# BT_0975 ThrE domain-containing protein, Bacteroides thetaiotaomicron [Q8A942]

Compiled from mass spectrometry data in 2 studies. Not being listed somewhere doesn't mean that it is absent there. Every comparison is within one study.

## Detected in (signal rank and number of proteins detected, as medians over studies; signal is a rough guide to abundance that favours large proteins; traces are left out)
- cultured cells [#1200 of 2200 (1 study)]

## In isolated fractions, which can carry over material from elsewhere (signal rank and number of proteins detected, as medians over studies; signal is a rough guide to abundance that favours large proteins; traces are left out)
- cultured cells, membranes [#370 of 3200 (1 study)]

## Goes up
- whole cells of Bacteroides thetaiotaomicron VPI-5482 | ppGpp0 in rokA deletion vs rokA deletion alone | 1.7× (n=5)

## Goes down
- whole cells of Bacteroides thetaiotaomicron VPI-5482 | rokA (glucokinase) deletion vs wild type | 2.3× (n=5)